# T27F2.1, Uncharacterized protein T27F2.1, Caenorhabditis elegans

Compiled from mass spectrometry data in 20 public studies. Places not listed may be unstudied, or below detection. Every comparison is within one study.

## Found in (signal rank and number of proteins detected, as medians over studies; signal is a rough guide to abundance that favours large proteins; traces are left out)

young adult  #740 of 5400 (1 study)
gonad  #830 of 2500 (1 study)
whole animal  #1500 of 5000 (3 studies, 1200 to 1700)
whole organism  #1400 of 4100 (6 studies, 860 to 1900)
embryo  #1200 of 1900 (1 study)
whole body  #2300 of 5200 (6 studies, 2000 to 3700)
L4 larva  #2500 of 6000 (1 study)

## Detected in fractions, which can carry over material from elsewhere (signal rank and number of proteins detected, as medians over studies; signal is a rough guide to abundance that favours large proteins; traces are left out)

L4 larva, mitochondria  #1600 of 5900 (1 study)

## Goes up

day 5 vs day 1 of adulthood, wild type — whole adult C. elegans worms — 1.7x (n=4)

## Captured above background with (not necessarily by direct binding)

GFP-CMTR-1 pull-down vs control beads — anti-GFP nanobody pull-downs from embryo extracts of C. elegans expressing GFP-3xFLAG-CMTR-1 — 17x (n=4)
MSTR-1::TurboID pull-down vs wild-type N2 (no TurboID) — streptavidin pull-downs from L4-stage Caenorhabditis elegans worms grown on OP50 with biotin at 25 C — quantified only in MSTR-1 TurboID (n=3)

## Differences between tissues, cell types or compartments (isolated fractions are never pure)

gonad vs intestine, single-worm tissue — Caenorhabditis elegans — quantified only in gonad, 1 worm (n=6)
gonad vs intestine, tissue pooled from five worms — Caenorhabditis elegans — 5.2x higher (n=4)